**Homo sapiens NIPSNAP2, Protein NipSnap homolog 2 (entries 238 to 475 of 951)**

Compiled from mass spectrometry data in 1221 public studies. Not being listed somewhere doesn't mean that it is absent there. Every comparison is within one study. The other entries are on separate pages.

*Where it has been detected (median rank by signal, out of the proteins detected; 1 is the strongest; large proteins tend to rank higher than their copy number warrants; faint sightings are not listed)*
• subcutaneous adipose tissue	no. 1100 of 3900 (3 studies, 1000 to 1200)
• PC-3 cells	no. 1400 of 6400 (9 studies, middle half 1400 to 1600)
• A2780 cells	no. 1400 of 6100 (4 studies, 880 to 1800)
• head and neck squamous cell carcinoma tumor	no. 1700 of 9200 (1 study)
• bile duct	no. 1200 of 4600 (1 study)
• peripheral blood leukemia cells	no. 1300 of 5600 (3 studies, 1200 to 1500)
• glioblastoma primary cells	no. 990 of 3200 (1 study)
• tumor	no. 1400 of 6200 (1 study)
• Panc-1 cells	no. 1300 of 5600 (8 studies, middle half 1100 to 1400)
• DAOY cells	no. 1400 of 5900 (2 studies, 1100 to 1600)
• Ewing sarcoma xenograft tumors (Homo sapiens with Mus musculus)	no. 1300 of 5600 (1 study)
• MEG-01 cells	no. 1500 of 7300 (2 studies, 1100 to 1900)
• IMR-32 cells	no. 1000 of 3200 (1 study)
• telencephalic organoids	no. 1400 of 5900 (1 study)
• small intestine epithelium	no. 530 of 890 (1 study)
• prostate tumor orthograft (Homo sapiens with Mus musculus)	no. 970 of 3000 (1 study)
• HK-2 cells	no. 1200 of 4600 (2 studies, 540 to 1900)
• monocytes (Homo sapiens with Zika virus)	no. 960 of 2800 (1 study)
• UPMM3 cells	no. 1000 of 3200 (1 study)
• Hep3B2.1-7 cells	no. 1500 of 6600 (1 study)
• NUGC-4 cells	no. 870 of 2300 (1 study)
• iPSC-derived endothelial cells	no. 1500 of 6700 (1 study)
• skin	no. 1100 of 3700 (7 studies, 840 to 2300)
• 2-cell embryo	no. 1400 of 6100 (1 study)
• 293T cells (Homo sapiens with Severe acute respiratory syndrome coronavirus 2)	no. 1600 of 7600 (1 study)
• adipose tissue mast cells	no. 1000 of 3000 (1 study)
• RPMI-8226 cells	no. 1400 of 6200 (2 studies, 1200 to 1700)
• mature monocyte-derived dendritic cells (Homo sapiens with human herpesvirus 2)	no. 1100 of 3800 (1 study)
• kidney	no. 1000 of 3200 (7 studies, 280 to 4300)
• PEO1 cells	no. 1500 of 6300 (1 study)
• cultured cancer cells	no. 1700 of 8300 (1 study)
• cerebral organoids	no. 1400 of 5700 (8 studies, middle half 1300 to 1500)
• KG-1 cells	no. 1400 of 6000 (1 study)
• fibroblasts	no. 1500 of 6800 (5 studies, 1100 to 4100)
• HFFF2 cells	no. 1500 of 6700 (1 study)
• HT-29 cells	no. 1700 of 8300 (4 studies, 1200 to 2600)
• urinary bladder	no. 1300 of 4600 (1 study)
• Capan-2 cells	no. 1300 of 4900 (1 study)
• HAP1 cells	no. 1600 of 7000 (12 studies, middle half 1400 to 2200)
• A549 cells (Homo sapiens with Human adenovirus C serotype 5)	no. 1400 of 5600 (1 study)
• pluripotent stem cell-derived neurons	no. 1200 of 4100 (1 study)
• colon mucosa	no. 1200 of 3700 (4 studies, 1000 to 1600)
• HEK293A cells	no. 1200 of 4400 (1 study)
• THP-1 macrophages	no. 1300 of 4900 (7 studies, 500 to 3800)
• seminal vesicle	no. 810 of 1800 (1 study)
• astrocytes	no. 1300 of 4800 (2 studies, 1000 to 1600)
• MelJuSo cells	no. 1300 of 5000 (2 studies, 660 to 2000)
• DKFZ-BT66 cells	no. 1400 of 5700 (1 study)
• SET-2 cells	no. 1500 of 5900 (1 study)
• A549-ACE2 cells (Homo sapiens with Severe acute respiratory syndrome-related coronavirus)	no. 1400 of 5700 (1 study)
• SK-N-SH cells	no. 1100 of 3300 (1 study)
• placenta	no. 970 of 2500 (1 study)
• kidney tubulointerstitium	no. 1600 of 6800 (1 study)
• iPSC-derived macrophages	no. 1300 of 4500 (4 studies, 570 to 2100)
• HEK293 cells	no. 1500 of 6000 (42 studies, middle half 1200 to 2200)
• H441 cells	no. 1700 of 7600 (3 studies, 1100 to 1700)
• OVCAR-3 cells	no. 1700 of 7300 (3 studies, 1300 to 1800)
• RD cells	no. 1700 of 7700 (2 studies, 1500 to 1900)
• vertebra bone marrow	no. 1400 of 5400 (1 study)
• platelets	no. 1100 of 3500 (5 studies, 750 to 1600)
• placental villi (Homo sapiens with Zika virus)	no. 1100 of 3200 (1 study)
• MNT-1 cells	no. 1500 of 5800 (2 studies, 1100 to 1900)
• CHLA-266 cells	no. 1000 of 2700 (1 study)
• THP-1 cells	no. 1400 of 4800 (17 studies, middle half 1200 to 1900)
• colorectal tumor	no. 1200 of 4000 (5 studies, 1100 to 2500)
• esophagus	no. 1500 of 5800 (3 studies, 600 to 1700)
• lung	no. 1100 of 3400 (9 studies, middle half 840 to 1200)
• pancreatic duct-like organoids	no. 1300 of 4200 (1 study)
• A549 cells (Homo sapiens with Influenza B virus)	no. 1400 of 5300 (1 study)
• SGBS preadipocytes	no. 1000 of 2600 (1 study)
• granulosa cells	no. 1300 of 4000 (4 studies, 1100 to 1700)
• glioblastoma	no. 1100 of 3200 (7 studies, 500 to 3400)
• enteroids	no. 1600 of 6300 (1 study)
• U-87 MG cells	no. 1700 of 7400 (3 studies, 1600 to 2200)
• MDA-MB-415 cells	no. 1300 of 4000 (1 study)
• oral squamous cell carcinoma	no. 1400 of 4600 (1 study)
• pelvis bone marrow	no. 1500 of 5500 (1 study)
• iPSC-derived myoblasts	no. 1500 of 5700 (1 study)
• vertebra	no. 1500 of 5700 (1 study)
• Jurkat cells	no. 1600 of 6300 (16 studies, middle half 1500 to 2000)
• MIA PaCa-2 cells	no. 1500 of 5600 (10 studies, middle half 1300 to 1800)
• circulating osteoprogenitor cells	no. 1100 of 2900 (1 study)
• epithelial cells	no. 1100 of 2900 (1 study)
• lung adenocarcinoma cells	no. 1500 of 5600 (3 studies, 220 to 2300)
• RH36 cells	no. 1300 of 4300 (1 study)
• ventricular zone	no. 1000 of 2600 (1 study)
• SU-DIPGXIII cells	no. 1100 of 2600 (1 study)
• BLM cells	no. 1800 of 7700 (1 study)
• SK-N-SH cells (Homo sapiens with West Nile virus)	no. 1200 of 3200 (1 study)
• NCI-H1568 cells	no. 1800 of 7200 (1 study)
• MD55A3 cells	no. 1800 of 7700 (1 study)
• CD4+ T cells	no. 1500 of 5200 (4 studies, 1000 to 2500)
• PLB-985 cells	no. 1600 of 5900 (1 study)
• U1 cells (Homo sapiens with Human immunodeficiency virus 1)	no. 1700 of 6400 (1 study)
• TT cells	no. 1900 of 8100 (1 study)
• CD4+CCR6+ T cells	no. 1500 of 5000 (1 study)
• OMM2.5 cells	no. 1200 of 3400 (1 study)
• 2102Ep cells	no. 1200 of 3200 (1 study)
• LX-2 cells	no. 1800 of 7300 (2 studies, 1000 to 2600)
• A549 cells (Homo sapiens with Influenza A virus)	no. 1800 of 7100 (4 studies, 1300 to 2200)
• DKFZ-BT40 cells	no. 1600 of 5600 (1 study)
• ovarian carcinoma	no. 1400 of 4400 (1 study)
• SNU-423 cells	no. 1700 of 6600 (1 study)
• CuFi-5 cells	no. 1300 of 3700 (1 study)
• pericytes	no. 1700 of 6500 (1 study)
• SK-MEL-28 cells	no. 1800 of 7000 (2 studies, 1600 to 1900)
• ovary	no. 1300 of 3600 (2 studies, 1100 to 1500)
• HUVEC	no. 1700 of 6300 (6 studies, 1300 to 2200)
• NCI-H1975 cells	no. 1900 of 7900 (1 study)
• U251 cells	no. 1600 of 5400 (3 studies, 1300 to 1800)
• SK-N-SH cells (Homo sapiens with Japanese encephalitis virus)	no. 1200 of 3200 (1 study)
• astrocytes (Homo sapiens with Human immunodeficiency virus 1 with Severe acute respiratory syndrome coronavirus 2)	no. 1600 of 5600 (1 study)
• ascending colon	no. 1000 of 2300 (1 study)
• kidney organoids	no. 1400 of 3800 (2 studies, 1200 to 1500)
• thrombus	no. 1000 of 2300 (1 study)
• H4 cells	no. 1600 of 5100 (1 study)
• iPSC-derived neuronal cells	no. 1900 of 7600 (1 study)
• naive T cells	no. 1600 of 5400 (1 study)
• low-grade serous ovarian carcinoma cell lines	no. 1600 of 5500 (1 study)
• blood platelets	no. 1200 of 3200 (3 studies, 790 to 1600)
• pluripotent stem cells	no. 1700 of 5600 (1 study)
• astrocytes (Homo sapiens with Severe acute respiratory syndrome coronavirus 2)	no. 1600 of 5600 (1 study)
• breast	no. 1100 of 2600 (5 studies, 490 to 2000)
• coronary artery endothelial cells	no. 1500 of 4700 (3 studies, 1400 to 1700)
• exocrine pancreas parenchyma	no. 1100 of 2500 (1 study)
• DU145 cells	no. 1700 of 6200 (2 studies, 1600 to 1800)
• organotypic epidermis	no. 1800 of 6700 (1 study)
• cytotrophoblast progenitor cells	no. 1200 of 2900 (1 study)
• BT12 cells	no. 1100 of 2400 (1 study)
• cortical plate	no. 1100 of 2600 (1 study)
• SW480 cells	no. 1900 of 6900 (7 studies, 1000 to 3700)
• LUHMES cells	no. 1500 of 4700 (2 studies, 1200 to 1900)
• HepG2 cells	no. 1700 of 6000 (20 studies, middle half 1600 to 2100)
• visceral adipose tissue	no. 1100 of 2400 (2 studies)
• EBC-1 cells	no. 1900 of 7100 (1 study)
• PL-21 cells	no. 1700 of 5700 (1 study)
• UPMD2 cells	no. 1300 of 3200 (1 study)
• fibroblastic foci	no. 1200 of 2700 (1 study)
• HEK293T cells	no. 1700 of 5600 (37 studies, middle half 1500 to 2100)
• iPSC-derived cardiac cells	no. 1900 of 6800 (1 study)
• THP-1 cells (Homo sapiens with Semliki Forest virus)	no. 1600 of 4900 (1 study)
• metastatic tumor	no. 1000 of 2100 (1 study)
• TEX cells	no. 1900 of 6800 (1 study)
• memory T cells	no. 1700 of 5500 (1 study)
• teratoma	no. 1300 of 3400 (1 study)
• trophectoderm-like cells	no. 2100 of 8600 (1 study)
• glioblastoma stem cells	no. 1200 of 2900 (2 studies, 920 to 1500)
• melanoma tumor	no. 1200 of 2700 (1 study)
• alveolar type 2 epithelial cells	no. 1200 of 2600 (1 study)
• liver sinusoidal endothelial cells	no. 1900 of 6800 (1 study)
• 293T cells	no. 1700 of 5400 (2 studies, 1600 to 1800)
• EOL-1 cells	no. 1700 of 5900 (1 study)
• hepatic stellate cells	no. 1800 of 6400 (1 study)
• KG-1a cells	no. 1800 of 6000 (1 study)
• femoral artery	no. 1400 of 3600 (1 study)
• JeKo-1 cells	no. 1700 of 5500 (1 study)
• appendix	no. 1000 of 2000 (1 study)
• cortical organoids	no. 1600 of 4900 (4 studies, 850 to 3400)
• cholangiocytes	no. 2000 of 7500 (1 study)
• MM6 cells	no. 1800 of 5900 (1 study)
• MKN cells	no. 1100 of 2200 (1 study)
• A549 cells	no. 1800 of 6300 (27 studies, middle half 1200 to 2300)
• SK-MEL-239 cells	no. 1600 of 4700 (1 study)
• A549-hACE2 cells	no. 1900 of 6700 (1 study)
• myotubes	no. 1400 of 3700 (2 studies, 1300 to 1500)
• frontal lobe	no. 1300 of 3000 (1 study)
• T-REx-293 cells	no. 2000 of 7100 (2 studies, 1200 to 2700)
• endothelial colony forming cells	no. 2200 of 8300 (1 study)
• bone marrow mesenchymal stromal cells	no. 1600 of 4800 (2 studies, 1000 to 2300)
• olfactory mucosa	no. 1400 of 3300 (1 study)
• tumor-associated macrophages	no. 1600 of 4700 (2 studies, 1500 to 1700)
• Caco-2 cells	no. 1700 of 4900 (6 studies, 840 to 3300)
• mitral valve	no. 1300 of 3000 (1 study)
• UPMM2 cells	no. 1300 of 3000 (1 study)
• neuroepithelial stem cells	no. 1400 of 3200 (1 study)
• SK-HEP-1 cells	no. 1400 of 3600 (1 study)
• MCF10A cells	no. 1800 of 6000 (8 studies, middle half 1100 to 2300)
• NCI-H2030 cells	no. 1800 of 5600 (2 studies)
• OE33 cells	no. 1600 of 4600 (2 studies, 1200 to 2000)
• tubulointerstitium	no. 860 of 1300 (1 study)
• SD-1 cells	no. 1800 of 5700 (1 study)
• SaOS-2 cells	no. 1800 of 5400 (2 studies, 990 to 2600)
• monocyte-derived dendritic cells	no. 1100 of 2100 (1 study)
• LS174T cells	no. 1700 of 4700 (2 studies, 1400 to 1900)
• HaCaT cells	no. 1700 of 4900 (6 studies, 660 to 2700)
• sperm	no. 1700 of 5000 (5 studies, 1200 to 2400)
• HEL cells	no. 1800 of 5500 (1 study)
• MOLM-13 cells	no. 1900 of 5800 (3 studies, 1700 to 2000)
• NUGC cells	no. 1200 of 2200 (1 study)
• T cells	no. 1500 of 3900 (6 studies, 890 to 2200)
• brown adipocytes	no. 1400 of 3100 (1 study)
• A549-hACE2 cells (Homo sapiens with Severe acute respiratory syndrome coronavirus 2)	no. 2000 of 6700 (1 study)
• skin-derived mast cells	no. 1600 of 4100 (1 study)
• epidermal keratinocytes	no. 1400 of 3400 (2 studies, 980 to 1900)
• LP-1 cells	no. 2200 of 8100 (1 study)
• SK-N-BE(2) cells	no. 2000 of 6600 (2 studies, 1600 to 2400)
• brain microvascular endothelial cells	no. 1700 of 4900 (5 studies, 1500 to 2500)
• A549-ACE2 cells (Homo sapiens with Severe acute respiratory syndrome coronavirus 2)	no. 1900 of 5700 (3 studies, 1300 to 3200)
• MKL-1 cells (Homo sapiens with Merkel cell polyomavirus)	no. 1600 of 3900 (1 study)
• skull bone marrow	no. 1600 of 4300 (1 study)
• ML-2 cells	no. 1900 of 5800 (1 study)
• PSN1 cells	no. 2400 of 8900 (1 study)
• A549 cells (Homo sapiens with Severe acute respiratory syndrome coronavirus 2)	no. 1600 of 4100 (4 studies, 980 to 1900)
• HCT116 cells	no. 1900 of 5700 (28 studies, middle half 1500 to 2200)
• sonicate fluid	no. 1300 of 2700 (1 study)
• umbilical vein endothelial cells	no. 1900 of 5900 (3 studies, 1300 to 2200)
• luminal progenitor cells	no. 1900 of 5800 (1 study)
• kidney tubules	no. 1800 of 5000 (1 study)
• SKM-1 cells	no. 2000 of 6000 (1 study)
• U2OS cells	no. 1900 of 5900 (16 studies, middle half 1500 to 2400)
• HMy2.C1R cells	no. 2200 of 7700 (1 study)
• JJN-3 cells	no. 2300 of 8400 (1 study)
• HEK293 Flp-In cells	no. 2300 of 8400 (1 study)
• glioma stem cells	no. 2100 of 7000 (3 studies, 770 to 2400)
• skin organoid epidermis	no. 2100 of 7100 (1 study)
• ovarian clear cell carcinoma cells	no. 2000 of 6100 (1 study)
• Caco-2 cells (Homo sapiens with Severe acute respiratory syndrome coronavirus 2)	no. 1800 of 5100 (4 studies, 1500 to 1900)
• keratinocytes	no. 1600 of 4100 (6 studies, 680 to 2200)
• osteoblasts	no. 2200 of 7100 (1 study)
• RMG-1 cells	no. 1300 of 2500 (1 study)
• CD3+ T cells	no. 1400 of 3100 (1 study)
• SIG-M5 cells	no. 2000 of 5800 (1 study)
• bronchial epithelial cells (Homo sapiens with Severe acute respiratory syndrome coronavirus 2)	no. 1900 of 5400 (1 study)
• MV4-11 cells	no. 2100 of 6300 (6 studies, 1500 to 2300)
• mesenchymal stem cells	no. 2100 of 6800 (3 studies, 1500 to 3000)
• iPSC-derived midbrain progenitor cells	no. 2100 of 6700 (1 study)
• Mono-Mac-6 cells	no. 2000 of 6000 (1 study)
• bronchial epithelial cells (Homo sapiens with Severe acute respiratory syndrome-related coronavirus)	no. 1900 of 5400 (1 study)
• HCC1937 cells	no. 1700 of 4100 (1 study)
• imBMEP-A cells	no. 1500 of 3500 (1 study)
• LN-229 cells	no. 1400 of 2900 (1 study)
• articular chondrocytes	no. 2200 of 7200 (1 study)
• induced pluripotent stem cells	no. 2300 of 7700 (15 studies, middle half 2000 to 3000)
• WaGa cells (Homo sapiens with Merkel cell polyomavirus)	no. 1700 of 4200 (1 study)
• Ewing sarcoma cells	no. 2300 of 7300 (1 study)
• SU.86.86 cells	no. 2300 of 7900 (1 study)
• brainstem organoids	no. 1400 of 3000 (1 study)
• prostate tumor xenograft	no. 1000 of 1500 (1 study)